Title: Sorbitol dehydrogenase (Sord), Cricetulus griseus

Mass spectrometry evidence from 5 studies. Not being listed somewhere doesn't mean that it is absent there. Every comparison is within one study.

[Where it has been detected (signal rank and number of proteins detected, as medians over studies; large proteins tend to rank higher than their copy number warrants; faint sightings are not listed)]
- CHO-K1 cells  no. 480 of 3700 (4 studies, 470 to 620)
- CHO-K1GS cells  no. 1600 of 4700 (1 study)

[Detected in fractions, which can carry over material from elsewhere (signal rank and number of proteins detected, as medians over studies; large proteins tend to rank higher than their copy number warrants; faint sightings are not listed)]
- CHO cells, culture medium  no. 200 of 1400 (1 study)

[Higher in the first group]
- stationary phase (168 h) vs exponential growth phase (96 h) — non-antibody-producing CHO-K1GS cells grown in shake-flask culture — 1.6-fold (n=4)